NADH-cytochrome b5 reductase 2 (CYB5R2), Homo sapiens [Q6BCY4]

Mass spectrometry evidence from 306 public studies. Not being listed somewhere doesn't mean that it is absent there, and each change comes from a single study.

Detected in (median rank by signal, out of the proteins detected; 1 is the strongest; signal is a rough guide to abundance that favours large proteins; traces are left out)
lens [#100 of 880 (2 studies, 79 to 130)]
sperm [#200 of 2600 (9 studies, middle half 170 to 390)]
DKFZ-BT40 cells [#320 of 5600 (1 study)]
BT40 cells [#340 of 4600 (1 study)]
iPSC-derived retinal pigment epithelium [#470 of 7600 (1 study)]
testis [#410 of 5700 (1 study)]
trigeminal ganglion [#290 of 2300 (1 study)]
seminal plasma [#180 of 780 (1 study)]
1321N1 cells [#680 of 11000 (1 study)]
stratum corneum [#390 of 3500 (1 study)]
semen [#260 of 1300 (2 studies, 210 to 300)]
skin organoid epidermis [#610 of 7100 (1 study)]
choroid plexus organoids [#640 of 6300 (1 study)]
retinal pigment epithelium [#740 of 7100 (1 study)]
myocardium [#480 of 2800 (1 study)]
organotypic epidermis [#920 of 6700 (1 study)]
dermal interstitial fluid [#500 of 1300 (1 study)]
mesangial cells [#1200 of 6800 (1 study)]
nasal mucosa [#900 of 4000 (1 study)]
sural nerve [#440 of 920 (1 study)]
LN-229 cells [#780 of 2900 (1 study)]
anterior lens capsule [#1100 of 5500 (1 study)]
intestinal epithelial cell monolayers [#1200 of 5500 (1 study)]
seminal vesicle [#690 of 1800 (1 study)]
sweat [#490 of 920 (2 studies, 480 to 500)]
lentoid bodies [#1500 of 8700 (1 study)]
HCA2 fibroblasts [#760 of 2000 (1 study)]
bronchoalveolar lavage fluid [#790 of 1900 (2 studies, 730 to 850)]
HFFF2 cells (Homo sapiens with Human betaherpesvirus 5) [#1500 of 6800 (1 study)]
RC-K8 cells [#1700 of 7800 (1 study)]
HFFF-TERT fibroblasts (Homo sapiens with human cytomegalovirus) [#1500 of 5800 (1 study)]
MDA-MB-415 cells [#1200 of 4000 (1 study)]
fibroblasts (Homo sapiens with human cytomegalovirus) [#1600 of 6600 (1 study)]
PeTa cells [#1200 of 3700 (1 study)]
luminal progenitor cells [#1500 of 5800 (1 study)]
WaGa cells (Homo sapiens with Merkel cell polyomavirus) [#1300 of 4200 (1 study)]
HFFF2 cells [#1600 of 6700 (1 study)]
HFFF-TERT fibroblasts [#1700 of 6900 (2 studies, 1400 to 1900)]
HFFF-TERT fibroblasts (Homo sapiens with Vaccinia virus) [#1700 of 6900 (2 studies, 1500 to 2000)]
OMM2.5 cells [#1200 of 3400 (1 study)]
bronchial epithelial cells (Homo sapiens with Severe acute respiratory syndrome coronavirus 2) [#1500 of 5400 (1 study)]
enteroids [#1700 of 6300 (1 study)]
iris [#1100 of 2800 (1 study)]
stem cell-derived cerebral organoids [#1600 of 5600 (1 study)]
OE33 cells [#1700 of 5500 (1 study)]
teratoma [#1300 of 3400 (1 study)]
glioma stem cells [#1900 of 7000 (3 studies, 1500 to 2300)]
HFF-1 cells (Homo sapiens with Monkeypox virus) [#1300 of 3000 (1 study)]
A431 cells [#1500 of 4400 (1 study)]
brain [#1600 of 4700 (3 studies, 890 to 2700)]
bronchial epithelial cells (Homo sapiens with Severe acute respiratory syndrome-related coronavirus) [#1700 of 5400 (1 study)]
white matter [#1300 of 3100 (4 studies, 930 to 1700)]
NT2-D1 cells [#1600 of 4800 (1 study)]
Merkel cell carcinoma xenograft tumor (Homo sapiens with Mus musculus) [#2500 of 11000 (1 study)]
nasal epithelium ALI culture (Homo sapiens with Severe acute respiratory syndrome coronavirus 2) [#1600 of 4300 (1 study)]
ovary [#1500 of 3600 (2 studies, 350 to 2600)]
endometrium [#1500 of 4000 (1 study)]
nasal epithelium ALI culture [#1600 of 4300 (1 study)]
prefrontal cortex [#1700 of 5100 (2 studies, 660 to 2800)]
infrarenal aorta [#1200 of 2300 (1 study)]
SK-HEP-1 cells [#1500 of 3600 (1 study)]
prostate cancer organoids [#2100 of 7100 (1 study)]
NUGC cells [#1200 of 2200 (1 study)]
hippocampus [#1600 of 4100 (2 studies, 1600 to 1700)]
nasal secretions [#950 of 1400 (1 study)]
urothelial cells (Homo sapiens with BK polyomavirus) [#2200 of 7500 (1 study)]
urothelial cells [#2200 of 7500 (1 study)]
epidermal keratinocytes [#1400 of 2900 (3 studies, 820 to 2100)]
fibroblasts (Homo sapiens with Murine respirovirus) [#2200 of 7300 (1 study)]
soleus muscle [#2000 of 5800 (1 study)]
bronchial epithelial cells [#1900 of 5500 (1 study)]
HFFF-TERT fibroblasts (Homo sapiens with Human betaherpesvirus 5) [#2200 of 7000 (2 studies, 1700 to 2800)]
tear fluid [#1500 of 3100 (3 studies, 1200 to 1600)]
occipital cortex [#1600 of 3800 (1 study)]
premotor cortex [#1600 of 3700 (1 study)]
Panc-1 cells [#2200 of 6600 (5 studies, 1200 to 3300)]
frontal cortex [#1700 of 3900 (4 studies, 960 to 2500)]
pancreatic cancer cell lines [#1600 of 3500 (1 study)]
epidermis [#1200 of 1800 (2 studies, 600 to 1700)]
trophectoderm-like cells [#2500 of 8600 (1 study)]
iPSC-derived cardiomyocytes [#2200 of 6500 (3 studies, 2100 to 4300)]
articular chondrocytes [#2400 of 7200 (1 study)]
sensorimotor cortex [#1600 of 3200 (1 study)]
urine [#1300 of 2300 (1 study)]
fibroblasts [#2400 of 7000 (2 studies, 2200 to 2500)]
AsPC-1 cells [#2100 of 5300 (2 studies, 1400 to 2700)]
cerebral cortex [#2100 of 5500 (4 studies, 840 to 2900)]
melanoma [#2400 of 7300 (3 studies, 2100 to 5000)]
medulla oblongata [#1600 of 2900 (1 study)]
ChiPS4 cells [#1800 of 3900 (1 study)]
Huh7 cells [#2800 of 9000 (4 studies, 2400 to 3900)]
keratinocytes [#1900 of 4000 (3 studies, 1600 to 2500)]
Calu-3 cells (Homo sapiens with Severe acute respiratory syndrome coronavirus 2) [#2600 of 7400 (3 studies, 2400 to 3800)]
middle temporal gyrus [#1700 of 3200 (1 study)]
substantia nigra [#2100 of 5000 (2 studies, 1600 to 2700)]
SW1990 cells [#2500 of 7000 (1 study)]
induced pluripotent stem cells [#2700 of 7800 (13 studies, middle half 2200 to 2800)]
bone marrow stromal stem cells [#1900 of 3700 (1 study)]
KM12C cells [#2500 of 6800 (1 study)]
foreskin fibroblasts [#1700 of 3000 (3 studies, 1300 to 4000)]
hESC-derived organoids [#2700 of 7200 (1 study)]
CaOV3 cells [#2300 of 5000 (1 study)]
cartilage chondrocytes [#1800 of 3100 (1 study)]
HFF-1 cells [#2200 of 4700 (4 studies, 1300 to 3100)]
skin tumor [#2600 of 6500 (1 study)]
rectal cancer [#2100 of 4000 (1 study)]
urinary bladder [#2200 of 4600 (1 study)]
skin [#2000 of 3700 (7 studies, 250 to 2700)]
stem cell-derived cardiomyocyte aggregates [#2100 of 4000 (1 study)]
jejunal enteroids [#2700 of 6700 (1 study)]
dorsolateral prefrontal cortex [#1800 of 2800 (1 study)]
synovial fibroblasts [#2600 of 6000 (1 study)]
143B cells [#2200 of 4500 (1 study)]
iPS cells [#2800 of 7100 (2 studies, 2600 to 3000)]
cerebellum [#2000 of 3800 (1 study)]
iPSC-derived neurons [#2900 of 7500 (4 studies, 2000 to 5500)]
mitral valve [#1800 of 3000 (1 study)]
cancer-associated fibroblasts [#2700 of 6400 (1 study)]
meibomian gland carcinoma cells [#2100 of 3800 (1 study)]
lung [#3400 of 9800 (2 studies, 3200 to 3700)]
glioblastoma cells [#2800 of 6400 (3 studies, 2000 to 4100)]
temporal lobe [#2200 of 3800 (1 study)]
CA1 region of hippocampus [#2600 of 5300 (1 study)]
dental pulp stem cells [#2300 of 4400 (1 study)]
H9 embryonic stem cells [#2400 of 4600 (1 study)]
pancreas [#2600 of 5500 (2 studies, 2300 to 3000)]
A375 cells [#3100 of 7100 (4 studies, 1700 to 6000)]
skin fibroblasts [#2300 of 3800 (2 studies, 1700 to 2900)]
KM12SM cells [#3000 of 6700 (1 study)]
kidney organoids [#2200 of 3500 (1 study)]
entorhinal cortex [#2600 of 4800 (1 study)]
induced neurons [#3500 of 8700 (2 studies, 3200 to 3800)]
A375R cells [#2900 of 5600 (1 study)]
ovarian tumor [#3300 of 7300 (3 studies, 2500 to 3500)]
stem cell-derived islets [#2600 of 4700 (1 study)]
colorectal cancer organoid cells [#2700 of 4700 (2 studies, 2100 to 3200)]
DKFZ-BT66 cells [#3000 of 5700 (1 study)]
parietal cortex [#2400 of 3700 (1 study)]
pancreatic stroma [#2900 of 5300 (1 study)]
limbal epithelial stem cells [#2500 of 4100 (1 study)]
HFF-1 cells (Homo sapiens with Human betaherpesvirus 5) [#2800 of 5100 (1 study)]
BeWo b30 cells [#2300 of 3300 (1 study)]
embryonic stem cells [#3600 of 8100 (4 studies, 3100 to 6300)]
HPAC cells [#3200 of 6100 (1 study)]
mesenchymal stem cells [#3400 of 6900 (2 studies, 2500 to 4200)]
colon organoids [#3400 of 6800 (1 study)]
synovial membrane [#3400 of 7000 (1 study)]
BJ-5ta cells [#3300 of 6400 (1 study)]
THP-1 macrophages [#3300 of 6300 (2 studies, 2400 to 4200)]
prostate [#2800 of 4700 (2 studies, 940 to 4700)]
T2 cells [#2900 of 4700 (1 study)]
temporal cortex [#2900 of 4800 (2 studies, 2800 to 3000)]
aortic valve [#2600 of 3800 (1 study)]
SK-MEL-147 cells [#3800 of 8000 (1 study)]
fibroblasts (Homo sapiens with Human betaherpesvirus 5) [#3500 of 6900 (1 study)]
TT cells [#3800 of 8100 (1 study)]
head and neck squamous cell carcinoma tumor [#4100 of 9200 (1 study)]
SK-MEL-2 cells [#3500 of 6600 (1 study)]
umbilical vein endothelial cells [#2700 of 4000 (2 studies, 2000 to 3500)]
oral squamous cell carcinoma [#2900 of 4600 (1 study)]
interventricular septum [#3200 of 5400 (1 study)]
COR-L24 cells [#4000 of 8500 (1 study)]
cerebral organoids [#3600 of 6800 (4 studies, 1900 to 5300)]
SU.86.86 cells [#3900 of 7900 (1 study)]
liver [#3400 of 6000 (7 studies, 770 to 4700)]
pancreatic cancer cells [#3500 of 6300 (1 study)]
dermal fibroblasts [#3400 of 6100 (4 studies, 2900 to 5600)]
bone marrow mesenchymal stromal cells [#3400 of 5800 (1 study)]
OVCAR-8 cells [#3500 of 6000 (1 study)]
pluripotent stem cells [#3400 of 5600 (1 study)]
temporal artery [#2900 of 4200 (1 study)]
THP-1 cells [#3600 of 6400 (1 study)]
iPSC-derived myoblasts [#3400 of 5700 (1 study)]
exocrine pancreas parenchyma [#3500 of 5900 (1 study)]
KM12L4a cells [#3400 of 5600 (1 study)]
HCT116 cells [#3900 of 7400 (11 studies, middle half 3700 to 4300)]
pancreatic islets [#3100 of 4700 (1 study)]
IGROV1 cells [#3400 of 5200 (1 study)]
colorectal tumor [#4700 of 10000 (1 study)]
MDA-MB-468 cells [#5000 of 11000 (1 study)]
esophagus [#3700 of 5900 (2 studies, 3600 to 3900)]
lung tumor [#3900 of 6600 (3 studies, 2900 to 4400)]
K562 cells [#4000 of 6900 (7 studies, 3500 to 5300)]
perirhinal cortex [#3400 of 4900 (1 study)]
DLD-1 cells [#4700 of 8900 (3 studies, 2300 to 5300)]
SK-N-BE(2) cells [#4400 of 7600 (1 study)]
cholangiocytes [#4400 of 7500 (1 study)]
exocrine pancreas [#4200 of 6700 (1 study)]
GP2d cells [#4000 of 6200 (1 study)]
HT-29 cells [#4900 of 8600 (2 studies, 3800 to 6000)]
Ishikawa cells [#4400 of 6800 (1 study)]
intestinal organoid monolayers (Homo sapiens with microbial community) [#4200 of 6300 (1 study)]
LS1034 cells [#4700 of 7900 (1 study)]
THP-1 macrophages (Homo sapiens with Vaccinia virus) [#4600 of 7200 (1 study)]
cultured adipocytes [#4200 of 6000 (1 study)]
cancer cell lines [#4400 of 6600 (1 study)]
A2780 cells [#4600 of 7300 (1 study)]
liver metastasis [#4600 of 7000 (1 study)]
placenta barrier model [#4600 of 7000 (1 study)]
breast tumor [#4500 of 6700 (1 study)]
iPSC-derived midbrain progenitor cells [#4500 of 6700 (1 study)]
liver sinusoidal endothelial cells [#4600 of 6800 (1 study)]
AML cells [#4600 of 6600 (1 study)]
LNCaP cells [#5400 of 8800 (1 study)]
osteoblasts [#4900 of 7100 (1 study)]
embryoid bodies [#5000 of 7200 (1 study)]
HMy2.C1R cells [#5300 of 7700 (1 study)]
prostate cancer cells [#6200 of 9600 (1 study)]
LS180 cells [#6900 of 11000 (1 study)]

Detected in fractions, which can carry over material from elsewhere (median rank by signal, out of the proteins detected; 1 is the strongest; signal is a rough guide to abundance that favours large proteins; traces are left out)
fibroblasts, cytosol (Homo sapiens with Murine respirovirus) [#570 of 5900 (1 study)]
fibroblasts, cytosol [#580 of 6100 (1 study)]
SW480 cells, culture medium [#810 of 5100 (1 study)]
angular gyrus, sarkosyl-insoluble fraction [#820 of 4000 (1 study)]
hippocampus, lysis buffer extract [#1000 of 4300 (1 study)]
LS1034 cells, culture medium [#1200 of 5700 (1 study)]

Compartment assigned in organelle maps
cytosol [SGBS preadipocytes]

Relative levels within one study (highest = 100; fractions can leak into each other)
ovary cancer cell lines 100, thyroid cancer cells 72, pleura cancer cell lines 64, skin cancer cell lines 62, down to bone cancer cell lines 11
HCC1569 cells 100, HCC70 cells 56, SK-BR-3 cells 56, HCC1937 cells 39, down to MCF7 cells 22
SUM149PT cells 100, CAL-51 cells 77, HCC1419 cells 50, BT-20 cells 41, down to MCF7 cells 18
HCC2157 cells 100, SUM185PE cells 88, MDA-MB-468 cells 57, HCC1937 cells 42, down to MDA-MB-453 cells 23
CCRF-SB cells 100, COG-LL-356h cells 78, TANOUE cells 74, MN-60 cells 47, down to ALL-PO cells 3
TT cells 100, COR-L24 cells 96, SU.86.86 cells 96, KYSE-270 cells 3
foreskin fibroblasts 100, embryonic stem cells 84, 2102Ep cells 39
induced pluripotent stem cells 100, iPSC-derived endothelial cells 26
Huh7 cells 100, SNU-182 cells 53, HuH-6 cells 37, HuH-1 cells 23, down to PH5CH hepatocytes 8
SK-MEL-2 cells 100, SK-MEL-147 cells 90, K562 cells 33, NCI-H1975 cells 15
PANC-1 cells 100, SW1990 cells 51, AsPC-1 cells 50, HPAC cells 33
Huh7 cells 100, SNU-182 cells 53, Huh-6 cells 37, HuH-1 cells 23, down to PH5CH-LTm cells 4
NCI-H23 cells culture medium 100, NCI-H1437 cells culture medium 25, NCI-H1975 cells culture medium 17
CaOV3 cells 100, IGROV1 cells 44, KURAMOCHI cells 29, OVSAHO cells 25
NOMO-1 cells 100, K562 cells 22

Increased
ZDHHC9 knockdown vs control shRNA — human 143B osteosarcoma cells — 1.5-fold (n=3)
BRAF-inhibitor-resistant A375R vs parental A375, both DMSO-treated — BRAF-inhibitor-resistant human A375R melanoma cells selected with PLX4032 vs human A375 melanoma cells — 1.8-fold (n=4)
embryoid body differentiation vs undifferentiated stem cells — embryoid bodies differentiated from human HS980 embryonic stem cells vs human HS980 embryonic stem cells — 1.4-fold (n=3)
neoplastic parenchyma vs histologically healthy acinar parenchyma — microdissected parenchymal regions of pancreas from pancreatic ductal adenocarcinoma patients — 2.1-fold (n=9)
cerebral amyloid angiopathy vs non-demented controls (Braak 0-3) — frontal cortex tissue homogenates from human donors — 1.6-fold (n=5)
iPSC 201B7 vs parental dermal fibroblasts — human induced pluripotent stem cells 201B7 vs human dermal fibroblasts HDF1388 in culture — 2.6-fold (n=3)
day 7 of neuronal differentiation vs undifferentiated iPSCs — human KOLF2.1J iPSCs differentiated into neurons in culture — 3.2-fold (n=5)
day 10 of neuronal differentiation vs undifferentiated iPSCs — human KOLF2.1J iPSCs differentiated into neurons in culture — 5.6-fold (n=5)
day 14 of neuronal differentiation vs undifferentiated iPSCs — human KOLF2.1J iPSCs differentiated into neurons in culture — 5.3-fold (n=5)
day 21 of neuronal differentiation vs undifferentiated iPSCs — human KOLF2.1J iPSCs differentiated into neurons in culture — 5.5-fold (n=5)
day 28 of neuronal differentiation vs undifferentiated iPSCs — human KOLF2.1J iPSCs differentiated into neurons in culture — 5.4-fold (n=5)
CTL019 CAR-T cells (3 days) vs no CAR-T cells, non-targeting control — human JeKo-1 mantle cell lymphoma cells with CRISPR activation — 2.7-fold (n=3)
chronic BRAF-inhibitor resistant vs parental, both DMSO-treated — human K029A melanoma cells — 11-fold (n=3)
E14 (1 µM, 18 h) vs DMSO — human MM.1S multiple myeloma cells — 1.9-fold (n=4)
RMC-7977 (168 h) vs DMSO — human PANC-1 pancreatic cancer cells — 1.6-fold (n=3)
FT671 vs DMSO, undifferentiated — human SH-SY5Y neuroblastoma cells — 3.4-fold (n=3)
early-onset Alzheimer's disease vs age-matched cognitively unimpaired younger controls — post-mortem middle temporal lobe grey matter from human donors — 1.6-fold (n=11)
TNF plus cycloheximide (24 h) vs before treatment — culture supernatant of human THP-1 cells — 2.6-fold (n=4)

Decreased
22Rv1 prostate cancer cells vs benign RWPE-1 cells, both in MEM — human 22Rv1 prostate cancer cells vs human RWPE-1 benign prostate epithelial cells — 3-fold (n=3)
rosiglitazone vs solvent control — adipocytes differentiated in culture from stromal vascular fraction cells of human subcutaneous adipose tissue — 1.6-fold (n=7)
embryoid bodies vs iPSCs — embryoid bodies differentiated from human hi12 iPSCs vs human hi12 induced pluripotent stem cells — 1.8-fold (n=3)
MG132 (from 2 h after infection) vs no MG132, in vaccinia virus infection at 12 h — human HFFF-TERT fibroblasts — 1.5-fold (n=3)
10 µM DUBTAC A1 (48 h) vs DMSO — human Huh7 cells — 1.7-fold (n=3)
replicative senescent vs proliferative — NP-40-soluble fraction of human IMR90 lung fibroblasts — 1.7-fold (n=4)
replicative senescent vs proliferative, both ATP-supplemented — NP-40-soluble fraction of human IMR90 lung fibroblasts — 1.6-fold (n=4)
replicative senescent vs proliferative — total lysate of human IMR90 lung fibroblasts — 1.9-fold (n=4)
induced hepatocytes vs iPSCs, both control — induced hepatocytes differentiated from human iPSCs in culture vs human induced pluripotent stem cells — 2.4-fold (n=5)
day 1 vs day 0 of neuronal differentiation — H9 human embryonic stem cells differentiating into induced neurons by NGN2 induction — 1.5-fold (n=2)
day 2 vs day 0 of neuronal differentiation — H9 human embryonic stem cells differentiating into induced neurons by NGN2 induction — 1.9-fold (n=2)
day 4 vs day 0 of neuronal differentiation — H9 human embryonic stem cells differentiating into induced neurons by NGN2 induction — 2.4-fold (n=2)
day 6 vs day 0 of neuronal differentiation — H9 human embryonic stem cells differentiating into induced neurons by NGN2 induction — 4-fold (n=2); this study has 3 more such comparisons
day 7 of neuronal induction vs undifferentiated iPSCs — human iPSC-derived cells carrying doxycycline-inducible NGN2, cultured feeder-free — 2.7-fold (n=3)
day 14 of neuronal induction vs undifferentiated iPSCs — human iPSC-derived cells carrying doxycycline-inducible NGN2, cultured feeder-free — 6.5-fold (n=3)
aneurysm tissue without thrombus vs control aorta — infrarenal abdominal aorta tissue from human adults — 5.1-fold (n=5)
day 60 vs day 5 of maturation, wild type — human iPSC-derived cardiomyocytes — 5.3-fold (n=3)
day 60 vs day 5 of maturation, cTnC D65A mutant — human iPSC-derived cardiomyocytes — 2.5-fold (n=3)
iPSC-derived endothelial cells (day 21) vs undifferentiated iPSCs — human iPSC-derived endothelial cells vs human induced pluripotent stem cells — 3.7-fold (n=3)
passage 0 vs day 17 of differentiation — human induced pluripotent stem cells differentiated into keratinocytes in culture — 2.8-fold (n=5)
day 5 vs day 0 of doxycycline-induced NGN3 differentiation — human NGN3-inducible iPSC-derived neurons (NGN3m line) differentiated in culture — quantified only in Day 0 (n=3)
day 5 vs day 3 of doxycycline-induced NGN3 differentiation — human NGN3-inducible iPSC-derived neurons (NGN3m line) differentiated in culture — quantified only in Day 3 (n=3)
day 4 of differentiation vs day 0 iPSCs — human Ff-I01 iPSCs differentiated into hepatocyte-like cells in 2D culture — 1.6-fold (n=2)
day 7 of differentiation vs day 0 iPSCs — human Ff-I01 iPSCs differentiated into hepatocyte-like cells in 2D culture — 2.7-fold (n=3)
day 9 of differentiation vs day 0 iPSCs — human Ff-I01 iPSCs differentiated into hepatocyte-like cells in 2D culture — 3.4-fold (n=3)
day 11 of differentiation vs day 0 iPSCs — human Ff-I01 iPSCs differentiated into hepatocyte-like cells in 2D culture — 6.1-fold (n=3); this study has 3 more such comparisons
basal-out suspension culture vs Matrigel culture, both in differentiation medium for 6 days — human jejunal enteroids derived from adult stem cells — 14-fold (n=4)
apical-out suspension culture vs Matrigel culture, both in differentiation medium for 6 days — human jejunal enteroids derived from adult stem cells — 2.5-fold (n=4)
pitavastatin plus GGPP vs pitavastatin alone, in BRAF-inhibitor resistant cells — human K029A melanoma cells — 1.4-fold (n=3)
hypoxia (1% O2, 48 h) then 5-day normoxic recovery vs normoxia at day 25 — iPSC-derived kidney organoids at day 25 of differentiation — 1.6-fold (n=4)
hepatocellular carcinoma tumor vs adjacent non-tumor tissue — liver tissue from patients with hepatocellular carcinoma — 1.7-fold (n=124)
LNCaP prostate cancer cells vs benign RWPE-1 cells, both in MEM — human LNCaP prostate cancer cells vs human RWPE-1 benign prostate epithelial cells — 2-fold (n=3)
day 21 neural stem cells vs day 0 iPSCs — 3D neural stem cell spheroids derived from human SBAD2 iPSCs by neural induction vs human SBAD2 induced pluripotent stem cells — quantified only in hiPSC D0 (n=5)
day 59 duct-like organoids vs day 13 pancreatic progenitors — pancreatic cells differentiated in vitro from human embryonic stem cell line HUES8 — 1.8-fold (n=3)
PC3 prostate cancer cells vs benign RWPE-1 cells, both in MEM — human PC3 prostate cancer cells vs human RWPE-1 benign prostate epithelial cells — quantified only in RWPE-1 MEM (n=3)
48 h after enzymatic dissociation vs undissociated monolayer — human induced pluripotent stem cell-derived retinal pigment epithelium monolayers — 1.4-fold (n=3)
8 days vs 0 min of differentiation — human pluripotent stem cells differentiating into cerebral organoids — 1.3-fold (n=4)
2% DMSO vs N2B27 medium without DMSO — human naive pluripotent stem cells differentiated in 2D culture toward trophectoderm — 1.6-fold
laminar shear stress vs static — human umbilical vein endothelial cells (HUVEC) cultured under flow or static conditions — 1.8-fold (n=4)
MS chronic inactive lesion vs control white matter — laser-microdissected formalin-fixed post-mortem human brain tissue — 23-fold (n=3)
MS chronic inactive lesion vs MS periplaque white matter — laser-microdissected formalin-fixed post-mortem human brain tissue — 16-fold (n=3)

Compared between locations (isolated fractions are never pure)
embryonal carcinoma cells vs foreskin fibroblasts — Homo sapiens — 2.3-fold lower (n=3)
density fraction 4 (endo-lysosomal-enriched EVs) vs fraction 1 (plasma membrane-enriched EVs) — extracellular vesicles isolated by density gradient from postmortem brain tissue of individuals with Alzheimer's disease — 3.5-fold lower (n=8)
density fraction 8 vs fraction 1 — extracellular vesicles isolated by density gradient from postmortem brain tissue of individuals with Alzheimer's disease — 4.4-fold lower (n=5)
isolated cerebral vessels vs bulk cortical tissue — cortical brain tissue of healthy adult humans — 11-fold lower (n=4)
HT-29 cells vs iPSCs — Homo sapiens — 6.7-fold lower (n=3)
HUVECs vs iPSCs — Homo sapiens — quantified only in iPSC (n=3)
KURAMOCHI vs CAOV3 cells — Homo sapiens — 3.5-fold lower (n=6)
RKO cells vs iPSCs — Homo sapiens — 7.6-fold lower (n=3)
white matter vs cortex in control brain — laser-microdissected formalin-fixed post-mortem human brain tissue — 36-fold higher (n=3)